== LPI 18:3 ==

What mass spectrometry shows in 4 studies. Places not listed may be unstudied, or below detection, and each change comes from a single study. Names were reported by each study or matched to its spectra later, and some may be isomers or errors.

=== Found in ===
- skeletal muscle (Danio rerio) [1 study]
- brain organoids (Homo sapiens) [1 study]
- blood serum (Homo sapiens) [1 study]
- Neuro2A cells (Mus musculus) [1 study]